Title: Caenorhabditis elegans B0464.9 (Probable protein phosphatase methylesterase 1)

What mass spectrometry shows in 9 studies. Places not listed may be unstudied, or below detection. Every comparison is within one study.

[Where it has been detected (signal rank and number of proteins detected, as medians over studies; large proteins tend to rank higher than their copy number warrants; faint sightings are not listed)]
embryo  #1200 of 1900 (1 study)
whole animal  #3100 of 5500 (2 studies, 2600 to 3600)
whole body  #3400 of 5300 (3 studies, 1300 to 3600)
whole organism  #3400 of 5100 (2 studies)

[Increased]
added Sip1 vs no added chaperone [soluble fraction of lysate from non-synchronized hsp-17 deletion Caenorhabditis elegans heated at 37 °C]: 1.7x (n=4)